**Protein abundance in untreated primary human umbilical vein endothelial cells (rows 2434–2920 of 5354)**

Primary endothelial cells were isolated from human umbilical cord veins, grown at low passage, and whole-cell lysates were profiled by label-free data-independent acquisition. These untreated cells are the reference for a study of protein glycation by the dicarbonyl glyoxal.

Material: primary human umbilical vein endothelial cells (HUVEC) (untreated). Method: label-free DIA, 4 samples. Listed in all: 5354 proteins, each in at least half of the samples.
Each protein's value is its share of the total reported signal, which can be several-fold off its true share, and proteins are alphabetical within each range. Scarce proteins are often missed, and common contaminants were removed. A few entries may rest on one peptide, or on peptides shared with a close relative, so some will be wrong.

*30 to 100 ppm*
* AARSD1 Alanyl-tRNA editing protein Aarsd1
* ABHD10 Palmitoyl-protein thioesterase ABHD10, mitochondrial
* ABI1 Abl interactor 1
* ACAP1 Arf-GAP with coiled-coil, ANK repeat and PH domain-containing protein 1
* ACBD3 Golgi resident protein GCP60
* ACTR10 Actin-related protein 10
* ADGRL4 Adhesion G protein-coupled receptor L4
* ADI1 Acireductone dioxygenase
* ADPGK ADP-dependent glucokinase
* ADPRS ADP-ribosylhydrolase ARH3
* AFAP1 Actin filament-associated protein 1
* AGFG1 Arf-GAP domain and FG repeat-containing protein 1
* AKR1C1 Aldo-keto reductase family 1 member C1
* ALAD Delta-aminolevulinic acid dehydratase
* ANAPC1 Anaphase-promoting complex subunit 1
* ANGPTL2 Angiopoietin-related protein 2
* AP1S1 AP-1 complex subunit sigma-1A
* ARFGAP1 ADP-ribosylation factor GTPase-activating protein 1
* ARFGAP2 ADP-ribosylation factor GTPase-activating protein 2
* ARGLU1 Arginine and glutamate-rich protein 1
* ARHGAP31 Rho GTPase-activating protein 31
* ARHGEF7 Rho guanine nucleotide exchange factor 7
* ASAH1 Acid ceramidase
* ASIP Agouti-signaling protein
* ATAD3B ATPase family AAA domain-containing protein 3B
* ATP1B1 Sodium/potassium-transporting ATPase subunit beta-1
* ATP2B4 Plasma membrane calcium-transporting ATPase 4
* ATP6AP1 V-type proton ATPase subunit S1
* ATP6AP2 Renin receptor
* ATP6V1H V-type proton ATPase subunit H
* B4GALT5 Beta-1,4-galactosyltransferase 5
* BCAS2 Pre-mRNA-splicing factor SPF27
* BCL2L13 Bcl-2-like protein 13
* BCL9 B-cell CLL/lymphoma 9 protein
* BCR Breakpoint cluster region protein
* BID BH3-interacting domain death agonist
* BRIX1 Ribosome biogenesis protein BRX1 homolog
* BRK1 Protein BRICK1
* BROX BRO1 domain-containing protein BROX
* BST2 Bone marrow stromal antigen 2
* BUD31 Protein BUD31 homolog
* C11orf98 Uncharacterized protein C11orf98
* C19orf53 Leydig cell tumor 10 kDa protein homolog
* C1QTNF5 Complement C1q tumor necrosis factor-related protein 5
* CAVIN3 Caveolae-associated protein 3
* CBFB Core-binding factor subunit beta
* CBS Cystathionine beta-synthase
* CBX1 Chromobox protein homolog 1
* CBX5 Chromobox protein homolog 5
* CCDC86 Coiled-coil domain-containing protein 86
* CCNT1 Cyclin-T1
* CCZ1B/CCZ1 Vacuolar fusion protein CCZ1 homolog B
* CD109 CD109 antigen
* CD151 CD151 antigen
* CD276 CD276 antigen
* CD2AP CD2-associated protein
* CD47 Leukocyte surface antigen CD47
* CDC42BPB Serine/threonine-protein kinase MRCK beta
* CDH13 Cadherin-13
* CDK11A Cyclin-dependent kinase 11A
* CDK2 Cyclin-dependent kinase 2
* CEP290 Centrosomal protein of 290 kDa
* CERS2 Ceramide synthase 2
* CFAP20 Cilia- and flagella-associated protein 20
* CHCHD2 Coiled-coil-helix-coiled-coil-helix domain-containing protein 2
* CHERP Calcium homeostasis endoplasmic reticulum protein
* CHID1 Chitinase domain-containing protein 1
* CHMP1A Charged multivesicular body protein 1a
* CLIC2 Chloride intracellular channel protein 2
* CLN5 Bis(monoacylglycero)phosphate synthase CLN5
* CLPB Mitochondrial disaggregase
* CMSS1 Protein CMSS1
* CMTM6 CKLF-like MARVEL transmembrane domain-containing protein 6
* CMTR1 Cap-specific mRNA (nucleoside-2'-O-)-methyltransferase 1
* CNBP CCHC-type zinc finger nucleic acid binding protein
* CNIH4 Protein cornichon homolog 4
* CNOT3 CCR4-NOT transcription complex subunit 3
* CNRIP1 CB1 cannabinoid receptor-interacting protein 1
* COA4 Cytochrome c oxidase assembly factor 4 homolog, mitochondrial
* COASY Bifunctional coenzyme A synthase
* COL5A1 Collagen alpha-1(V) chain
* COPS7A COP9 signalosome complex subunit 7a
* COX11 Cytochrome c oxidase assembly protein COX11, mitochondrial
* CPSF4 Cleavage and polyadenylation specificity factor subunit 4
* CSK Tyrosine-protein kinase CSK
* CSNK1A1 Casein kinase I isoform alpha
* CSNK2A2 Casein kinase II subunit alpha'
* CTSL Procathepsin L
* CUX1 Protein CASP
* DAP Death-associated protein 1
* DAP3 Small ribosomal subunit protein mS29
* DCTPP1 dCTP pyrophosphatase 1
* DDB2 DNA damage-binding protein 2
* DDRGK1 DDRGK domain-containing protein 1
* DDX27 Probable ATP-dependent RNA helicase DDX27
* DDX51 ATP-dependent RNA helicase DDX51
* DDX54 ATP-dependent RNA helicase DDX54
* DDX56 Probable ATP-dependent RNA helicase DDX56
* DERA Deoxyribose-phosphate aldolase
* DHCR7 7-dehydrocholesterol reductase
* DHRS7 Dehydrogenase/reductase SDR family member 7
* DHX29 ATP-dependent RNA helicase DHX29
* DHX36 ATP-dependent DNA/RNA helicase DHX36
* DIMT1 Dimethyladenosine transferase
* DIS3 Exosome complex exonuclease RRP44
* DNAJC11 DnaJ homolog subfamily C member 11
* DNAJC2 DnaJ homolog subfamily C member 2
* DOCK9 Dedicator of cytokinesis protein 9
* DPM3 Dolichol-phosphate mannosyltransferase subunit 3
* DR1 Protein Dr1
* DRAP1 Dr1-associated corepressor
* DYNLL2 Dynein light chain 2, cytoplasmic
* DYNLT1 Dynein light chain Tctex-type 1
* ECI1 Enoyl-CoA delta isomerase 1, mitochondrial
* EDIL3 EGF-like repeat and discoidin I-like domain-containing protein 3
* EEFSEC Selenocysteine-specific elongation factor
* EI24 Etoposide-induced protein 2.4 homolog
* EIF2B1 Translation initiation factor eIF2B subunit alpha
* EIF2B2 Translation initiation factor eIF2B subunit beta
* EIF2B3 Translation initiation factor eIF2B subunit gamma
* ELMO1 Engulfment and cell motility protein 1
* EMC3 ER membrane protein complex subunit 3
* EMC4 ER membrane protein complex subunit 4
* ENY2 Transcription and mRNA export factor ENY2
* EPS15L1 Epidermal growth factor receptor substrate 15-like 1
* ERCC2 General transcription and DNA repair factor IIH helicase subunit XPD
* EXOC5 Exocyst complex component 5
* EXOSC3 Exosome complex component RRP40
* EXOSC6 Exosome complex component MTR3
* EXOSC7 Exosome complex component RRP42
* FADD FAS-associated death domain protein
* FAF2 FAS-associated factor 2
* FAH Fumarylacetoacetase
* FAHD2A Oxaloacetate tautomerase FAHD2A, mitochondrial
* FCGRT IgG receptor FcRn large subunit p51
* FHOD1 FH1/FH2 domain-containing protein 1
* FIBP Acidic fibroblast growth factor intracellular-binding protein
* FKBP5 Peptidyl-prolyl cis-trans isomerase FKBP5
* FKBP7 Peptidyl-prolyl cis-trans isomerase FKBP7
* FKBP8 Peptidyl-prolyl cis-trans isomerase FKBP8
* FTO Alpha-ketoglutarate-dependent dioxygenase FTO
* FTSJ3 pre-rRNA 2'-O-ribose RNA methyltransferase FTSJ3
* GAA Lysosomal alpha-glucosidase
* GABARAPL1 Gamma-aminobutyric acid receptor-associated protein-like 1
* GALNT7 N-acetylgalactosaminyltransferase 7
* GBF1 Golgi-specific brefeldin A-resistance guanine nucleotide exchange factor 1
* GBP1 Guanylate-binding protein 1
* GCFC2 Intron Large complex component GCFC2
* GET4 Golgi to ER traffic protein 4 homolog
* GIP Gastric inhibitory polypeptide
* GIT1 ARF GTPase-activating protein GIT1
* GJA1 Gap junction alpha-1 protein
* GKN3P Gastrokine-3
* GLRX Glutaredoxin-1
* GLTP Glycolipid transfer protein
* GM2A Ganglioside GM2 activator
* GRSF1 G-rich sequence factor 1
* GSTM3 Glutathione S-transferase Mu 3
* GTF2F2 General transcription factor IIF subunit 2
* GTF3C3 General transcription factor 3C polypeptide 3
* GYG1 Glycogenin-1
* H1-1 Histone H1.1
* HACL1 2-hydroxyacyl-CoA lyase 1
* HCCS Holocytochrome c-type synthase
* HCFC1 Host cell factor 1
* HCLS1 Hematopoietic lineage cell-specific protein
* HDAC2 Histone deacetylase 2
* HDGFL3 Hepatoma-derived growth factor-related protein 3
* HGS Hepatocyte growth factor-regulated tyrosine kinase substrate
* HIBADH 3-hydroxyisobutyrate dehydrogenase, mitochondrial
* HIGD1A HIG1 domain family member 1A, mitochondrial
* HRAS GTPase HRas
* HSPA12B Heat shock 70 kDa protein 12B
* HSPA13 Heat shock 70 kDa protein 13
* HYI Putative hydroxypyruvate isomerase
* ICAM1 Intercellular adhesion molecule 1
* IDH3B Isocitrate dehydrogenase [NAD] subunit beta, mitochondrial
* IDH3G Isocitrate dehydrogenase [NAD] subunit gamma, mitochondrial
* IDI1 Isopentenyl-diphosphate Delta-isomerase 1
* IFITM2 Interferon-induced transmembrane protein 2
* IL6ST Interleukin-6 receptor subunit beta
* IMPA1 Inositol monophosphatase 1
* INF2 Inverted formin-2
* INPP5K Inositol polyphosphate 5-phosphatase K
* INTS11 Integrator complex subunit 11
* IQGAP3 Ras GTPase-activating-like protein IQGAP3
* IRF2BP2 Interferon regulatory factor 2-binding protein 2
* IRGQ Immunity-related GTPase family Q protein
* ISOC1 Isochorismatase domain-containing protein 1
* ITGA3 Integrin alpha-3
* ITSN2 Intersectin-2
* KHDRBS3 KH domain-containing, RNA-binding, signal transduction-associated protein 3
* KLC4 Kinesin light chain 4
* KPNA1 Importin subunit alpha-5
* KRTCAP2 Dolichyl-diphosphooligosaccharide--protein glycosyltransferase subunit KCP2
* L3HYPDH Trans-3-hydroxy-L-proline dehydratase
* LACTB Serine beta-lactamase-like protein LACTB, mitochondrial
* LAMA4 Laminin subunit alpha-4
* LAMTOR5 Ragulator complex protein LAMTOR5
* LCLAT1 Lysocardiolipin acyltransferase 1
* LEMD2 LEM domain-containing protein 2
* LGMN Legumain
* LRPAP1 Alpha-2-macroglobulin receptor-associated protein
* LRRK1 Leucine-rich repeat serine/threonine-protein kinase 1
* LSG1 Large subunit GTPase 1 homolog
* LSM14A Protein LSM14 homolog A
* MAD2L1 Mitotic spindle assembly checkpoint protein MAD2A
* MAGT1 Dolichyl-diphosphooligosaccharide--protein glycosyltransferase subunit MAGT1
* MAN2A1 Alpha-mannosidase 2
* MAP4K4 Mitogen-activated protein kinase kinase kinase kinase 4
* MCF2 Proto-oncogene DBL
* MCU Calcium uniporter protein, mitochondrial
* MEAK7 MTOR-associated protein MEAK7
* MED30 Mediator of RNA polymerase II transcription subunit 30
* MEN1 Menin
* METAP1 Methionine aminopeptidase 1
* METTL3 N(6)-adenosine-methyltransferase catalytic subunit METTL3
* MICAL1 [F-actin]-monooxygenase MICAL1
* MIEN1 Migration and invasion enhancer 1
* MIX23 Protein MIX23
* MLKL Mixed lineage kinase domain-like protein
* MMS19 MMS19 nucleotide excision repair protein homolog
* MOV10 Helicase MOV-10
* MRE11 Double-strand break repair protein MRE11
* MRPL11 Large ribosomal subunit protein uL11m
* MRPL15 Large ribosomal subunit protein uL15m
* MRPL16 Large ribosomal subunit protein uL16m
* MRPL17 Large ribosomal subunit protein bL17m
* MRPL19 Large ribosomal subunit protein bL19m
* MRPL2 Large ribosomal subunit protein uL2m
* MRPL21 Large ribosomal subunit protein bL21m
* MRPL22 Large ribosomal subunit protein uL22m
* MRPL39 Large ribosomal subunit protein mL39
* MRPL41 Large ribosomal subunit protein mL41
* MRPL42 Large ribosomal subunit protein mL42
* MRPL43 Large ribosomal subunit protein mL43
* MRPL47 Large ribosomal subunit protein uL29m
* MRPL54 Large ribosomal subunit protein mL54
* MRPL58 Large ribosomal subunit protein mL62
* MRPS15 Small ribosomal subunit protein uS15m
* MRPS2 Small ribosomal subunit protein uS2m
* MRPS24 Small ribosomal subunit protein uS3m
* MRPS25 Small ribosomal subunit protein mS25
* MRPS28 Small ribosomal subunit protein bS1m
* MRPS9 Small ribosomal subunit protein uS9m
* MRRF Ribosome-recycling factor, mitochondrial
* MSH6 DNA mismatch repair protein Msh6
* MT-ND2 NADH-ubiquinone oxidoreductase chain 2
* MT-ND4 NADH-ubiquinone oxidoreductase chain 4
* MT-ND5 NADH-ubiquinone oxidoreductase chain 5
* MTERF4 Transcription termination factor 4, mitochondrial
* MTMR6 Phosphatidylinositol-3,5-bisphosphate 3-phosphatase MTMR6
* MTX1 Metaxin-1
* MYH8 Myosin-8
* MYO18A Unconventional myosin-XVIIIa
* NAGA Alpha-N-acetylgalactosaminidase
* NAPG Gamma-soluble NSF attachment protein
* NAXD ATP-dependent (S)-NAD(P)H-hydrate dehydratase
* NBAS NBAS subunit of NRZ tethering complex
* NCK1 SH2/SH3 adapter protein NCK1
* NCOA5 Nuclear receptor coactivator 5
* NDRG3 Protein NDRG3
* NDUFA11 NADH dehydrogenase [ubiquinone] 1 alpha subcomplex subunit 11
* NDUFA7 NADH dehydrogenase [ubiquinone] 1 alpha subcomplex subunit 7
* NDUFAF2 NADH dehydrogenase [ubiquinone] 1 alpha subcomplex assembly factor 2
* NDUFAF4 NADH dehydrogenase [ubiquinone] 1 alpha subcomplex assembly factor 4
* NDUFS2 NADH dehydrogenase [ubiquinone] iron-sulfur protein 2, mitochondrial
* NDUFS6 NADH dehydrogenase [ubiquinone] iron-sulfur protein 6, mitochondrial
* NECTIN3-AS1 Uncharacterized protein NECTIN3-AS1
* NEK9 Serine/threonine-protein kinase Nek9
* NELFB Negative elongation factor B
* NFIA Nuclear factor 1 A-type
* NFIB Nuclear factor 1 B-type
* NHERF2 Na(+)/H(+) exchange regulatory cofactor NHE-RF2
* NKTR NK-tumor recognition protein
* NOL9 Polynucleotide 5'-hydroxyl-kinase NOL9
* NOP10 H/ACA ribonucleoprotein complex subunit 3
* NOVA2 RNA-binding protein Nova-2
* NR2F2 COUP transcription factor 2
* NRBP1 Nuclear receptor-binding protein
* NRM Nurim
* NSDHL Sterol-4-alpha-carboxylate 3-dehydrogenase, decarboxylating
* NUB1 NEDD8 ultimate buster 1
* NUBP1 Cytosolic Fe-S cluster assembly factor NUBP1
* NUDCD1 NudC domain-containing protein 1
* NUMB Protein numb homolog
* NUP35 Nucleoporin NUP35
* NUP85 Nuclear pore complex protein Nup85
* NUP88 Nuclear pore complex protein Nup88
* NXF1 Nuclear RNA export factor 1
* OGFR Opioid growth factor receptor
* OGT UDP-N-acetylglucosamine--peptide N-acetylglucosaminyltransferase 110 kDa subunit
* OSBP Oxysterol-binding protein 1
* OTUD6B Deubiquitinase OTUD6B
* OTULIN Ubiquitin thioesterase otulin
* OXA1L Mitochondrial inner membrane protein OXA1L
* OXSR1 Serine/threonine-protein kinase OSR1
* P4HA2 Prolyl 4-hydroxylase subunit alpha-2
* PALM Paralemmin-1
* PBK Lymphokine-activated killer T-cell-originated protein kinase
* PDCD11 Protein RRP5 homolog
* PDS5B Sister chromatid cohesion protein PDS5 homolog B
* PDXDC1 Pyridoxal-dependent decarboxylase domain-containing protein 1
* PDXK Pyridoxal kinase
* PEX11B Peroxisomal membrane protein 11B
* PITPNA Phosphatidylinositol transfer protein alpha isoform
* PLAA Phospholipase A-2-activating protein
* PLPBP Pyridoxal phosphate homeostasis protein
* PLRG1 Pleiotropic regulator 1
* POFUT2 GDP-fucose protein O-fucosyltransferase 2
* POLA1 DNA polymerase alpha catalytic subunit
* POLR1F DNA-directed RNA polymerase I subunit RPA43
* POLR2C DNA-directed RNA polymerase II subunit RPB3
* POLR2E DNA-directed RNA polymerases I, II, and III subunit RPABC1
* POLR3C DNA-directed RNA polymerase III subunit RPC3
* POR NADPH--cytochrome P450 reductase
* PPA2 Inorganic pyrophosphatase 2, mitochondrial
* PPME1 Protein phosphatase methylesterase 1
* PPP2R1B Serine/threonine-protein phosphatase 2A 65 kDa regulatory subunit A beta isoform
* PPP3R1 Calcineurin subunit B type 1
* PPP4R1 Serine/threonine-protein phosphatase 4 regulatory subunit 1
* PRKACA cAMP-dependent protein kinase catalytic subunit alpha
* PRRC2A Protein PRRC2A
* PSMF1 Proteasome inhibitor PI31 subunit
* PTCD3 Small ribosomal subunit protein mS39
* PTDSS1 Phosphatidylserine synthase 1
* PTGR1 Prostaglandin reductase 1
* PTPN12 Tyrosine-protein phosphatase non-receptor type 12
* PTRHD1 Putative peptidyl-tRNA hydrolase PTRHD1
* PUM3 Pumilio homolog 3
* PURB Transcriptional regulator protein Pur-beta
* PUS7 Pseudouridylate synthase 7 homolog
* PXDN Peroxidasin homolog
* PYCR1 Pyrroline-5-carboxylate reductase 1, mitochondrial
* PYM1 Partner of Y14 and mago
* RAB27A Ras-related protein Rab-27A
* RAB33B Ras-related protein Rab-33B
* RAB8B Ras-related protein Rab-8B
* RABL6 Rab-like protein 6
* RAD23A UV excision repair protein RAD23 homolog A
* RAD50 DNA repair protein RAD50
* RBM12 RNA-binding protein 12
* RBMS2 RNA-binding motif, single-stranded-interacting protein 2
* REEP3 Receptor expression-enhancing protein 3
* RETSAT All-trans-retinol 13,14-reductase
* RFC2 Replication factor C subunit 2
* RFC5 Replication factor C subunit 5
* RFK Riboflavin kinase
* RHEB GTP-binding protein Rheb
* RILPL1 RILP-like protein 1
* RMDN3 Regulator of microtubule dynamics protein 3
* RNF214 RING finger protein 214
* ROCK2 Rho-associated protein kinase 2
* RP2 Protein XRP2
* RPE Ribulose-phosphate 3-epimerase
* RPF2 Ribosome production factor 2 homolog
* RPL7L1 Ribosomal protein uL30-like
* RPRD1B Regulation of nuclear pre-mRNA domain-containing protein 1B
* RRM2 Ribonucleoside-diphosphate reductase subunit M2
* RRP1 Ribosomal RNA processing protein 1 homolog A
* RRP15 RRP15-like protein
* RRP1B Ribosomal RNA processing protein 1 homolog B
* RRP9 U3 small nucleolar RNA-interacting protein 2
* SACS Sacsin
* SAMD9 Sterile alpha motif domain-containing protein 9
* SARS2 Serine--tRNA ligase, mitochondrial
* SCAF4 SR-related and CTD-associated factor 4
* SCAMP3 Secretory carrier-associated membrane protein 3
* SCAMP4 Secretory carrier-associated membrane protein 4
* SDAD1 Protein SDA1 homolog
* SDHC Succinate dehydrogenase cytochrome b560 subunit, mitochondrial
* SDHD Succinate dehydrogenase [ubiquinone] cytochrome b small subunit, mitochondrial
* SEC16A Protein transport protein Sec16A
* SEC24B Protein transport protein Sec24B
* SEC63 Translocation protein SEC63 homolog
* SEPTIN10 Septin-10
* SERPINE1 Plasminogen activator inhibitor 1
* SETDB1 Histone-lysine N-methyltransferase SETDB1
* SF3B5 Splicing factor 3B subunit 5
* SH3PXD2A SH3 and PX domain-containing protein 2A
* SKIC8 Superkiller complex protein 8
* SLC12A2 Solute carrier family 12 member 2
* SLC27A1 Long-chain fatty acid transport protein 1
* SLC30A7 Zinc transporter 7
* SLC31A1 High affinity copper uptake protein 1
* SLC35B2 Adenosine 3'-phospho 5'-phosphosulfate transporter 1
* SLC39A7 Zinc transporter SLC39A7
* SLC7A1 High affinity cationic amino acid transporter 1
* SLC7A5 Large neutral amino acids transporter small subunit 1
* SMAP1 Stromal membrane-associated protein 1
* SMARCA4 SWI/SNF-related matrix-associated actin-dependent regulator of chromatin subfamily A member 4
* SMARCB1 SWI/SNF-related matrix-associated actin-dependent regulator of chromatin subfamily B member 1
* SMARCE1 SWI/SNF-related matrix-associated actin-dependent regulator of chromatin subfamily E member 1
* SMC2 Structural maintenance of chromosomes protein 2
* SMC4 Structural maintenance of chromosomes protein 4
* SMNDC1 Survival of motor neuron-related-splicing factor 30
* SMPD1 Sphingomyelin phosphodiesterase
* SNCG Gamma-synuclein
* SPAM1 Hyaluronidase PH-20
* SPAST Spastin
* SPNS1 Protein spinster homolog 1
* SPTLC1 Serine palmitoyltransferase 1
* SRSF4 Serine/arginine-rich splicing factor 4
* SRSF5 Serine/arginine-rich splicing factor 5
* STARD3NL STARD3 N-terminal-like protein
* STARD9 StAR-related lipid transfer protein 9
* STAT5B Signal transducer and activator of transcription 5B
* STK25 Serine/threonine-protein kinase 25
* STK38 Serine/threonine-protein kinase 38
* STRN Striatin
* STX18 Syntaxin-18
* SUCLA2 Succinate--CoA ligase [ADP-forming] subunit beta, mitochondrial
* SUCLG1 Succinate--CoA ligase [ADP/GDP-forming] subunit alpha, mitochondrial
* SUN2 SUN domain-containing protein 2
* SYMPK Symplekin
* TACC1 Transforming acidic coiled-coil-containing protein 1
* TAOK1 Serine/threonine-protein kinase TAO1
* TBC1D9B TBC1 domain family member 9B
* TBL2 Transducin beta-like protein 2
* TBRG4 FAST kinase domain-containing protein 4
* TCERG1 Transcription elongation regulator 1
* TGFBR2 TGF-beta receptor type-2
* TGFBRAP1 Transforming growth factor-beta receptor-associated protein 1
* TGOLN2 Trans-Golgi network integral membrane protein 2
* THOC1 THO complex subunit 1
* THOP1 Thimet oligopeptidase
* THYN1 Thymocyte nuclear protein 1
* TIGAR Fructose-2,6-bisphosphatase TIGAR
* TIMM23 Mitochondrial import inner membrane translocase subunit Tim23
* TM9SF4 Transmembrane 9 superfamily member 4
* TMEM11 Transmembrane protein 11, mitochondrial
* TMEM167A Protein kish-A
* TMEM258 Dolichyl-diphosphooligosaccharide--protein glycosyltransferase subunit TMEM258
* TMEM30A Cell cycle control protein 50A
* TMEM65 Transmembrane protein 65
* TMX2 Thioredoxin-related transmembrane protein 2
* TNPO3 Transportin-3
* TNRC18 Trinucleotide repeat-containing gene 18 protein
* TOMM70 Mitochondrial import receptor subunit TOM70
* TOR1A Torsin-1A
* TOR1AIP2 Torsin-1A-interacting protein 2
* TRAPPC5 Trafficking protein particle complex subunit 5
* TRIM16 Tripartite motif-containing protein 16
* TRIM22 E3 ubiquitin-protein ligase TRIM22
* TRIM5 Tripartite motif-containing protein 5
* TRIM56 E3 ubiquitin-protein ligase TRIM56
* TRIR Telomerase RNA component interacting RNase
* TSG101 Tumor susceptibility gene 101 protein
* TSHZ1 Teashirt homolog 1
* TTC1 Tetratricopeptide repeat protein 1
* TTC27 Tetratricopeptide repeat protein 27
* TTLL12 Tubulin--tyrosine ligase-like protein 12
* TXLNA Alpha-taxilin
* TXNRD2 Thioredoxin reductase 2, mitochondrial
* UBE2O (E3-independent) E2 ubiquitin-conjugating enzyme
* UBL5 Ubiquitin-like protein 5
* UBLCP1 Ubiquitin-like domain-containing CTD phosphatase 1
* UGT2B17 UDP-glucuronosyltransferase 2B17
* UQCRH Cytochrome b-c1 complex subunit 6, mitochondrial
* USP4 Ubiquitin carboxyl-terminal hydrolase 4
* UTP18 U3 small nucleolar RNA-associated protein 18 homolog
* VAC14 Protein VAC14 homolog
* VPS25 Vacuolar protein-sorting-associated protein 25
* VPS35L VPS35 endosomal protein-sorting factor-like
* VPS36 Vacuolar protein-sorting-associated protein 36
* VPS39 Vam6/Vps39-like protein
* VPS41 Vacuolar protein sorting-associated protein 41 homolog
* VPS45 Vacuolar protein sorting-associated protein 45
* VPS4A Vacuolar protein sorting-associated protein 4A
* VTI1A Vesicle transport through interaction with t-SNAREs homolog 1A
* WASF2 Actin-binding protein WASF2
* WASHC3 WASH complex subunit 3
* WASHC4 WASH complex subunit 4
* WDFY1 WD repeat and FYVE domain-containing protein 1
* WDR36 WD repeat-containing protein 36
* WDR5 WD repeat-containing protein 5
* WDR82 WD repeat-containing protein 82
* WWTR1 WW domain-containing transcription regulator protein 1
* YARS2 Tyrosine--tRNA ligase, mitochondrial
* YIF1A Protein YIF1A
* YIF1B Protein YIF1B
* YKT6 Synaptobrevin homolog YKT6
* YLPM1 YLP motif-containing protein 1
* ZC3H13 Zinc finger CCCH domain-containing protein 13
* ZMPSTE24 CAAX prenyl protease 1 homolog
* ZNF428 Zinc finger protein 428
* ZRANB2 Zinc finger Ran-binding domain-containing protein 2